Cytochrome c oxidase subunit 3 (COX3), Homo sapiens

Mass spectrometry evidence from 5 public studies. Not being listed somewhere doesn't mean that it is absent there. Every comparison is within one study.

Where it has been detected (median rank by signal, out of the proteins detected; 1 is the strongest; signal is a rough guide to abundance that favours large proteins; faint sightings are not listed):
* heart	no. 1400 of 2800 (1 study)
* prostate tumor orthograft (Homo sapiens with Mus musculus)	no. 1400 of 2700 (1 study)

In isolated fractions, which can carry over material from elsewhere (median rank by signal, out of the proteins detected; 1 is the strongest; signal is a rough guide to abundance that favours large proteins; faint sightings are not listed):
* glomerulus, cellular fraction	no. 590 of 2300 (1 study)

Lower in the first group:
* formalin-fixed paraffin-embedded pancreas tissue from people | acinar cell carcinoma vs normal | quantified only in normal (n=9)
* formalin-fixed paraffin-embedded pancreas tissue from people | pancreatic ductal adenocarcinoma vs normal | 2x (n=9)

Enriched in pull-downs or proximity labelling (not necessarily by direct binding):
* streptavidin pull-downs of BioID-labelled proteins from human Flp-In T-REx 293 cells | PIH1D1 BioID vs EGFP BioID, with FBS | 2x (n=3)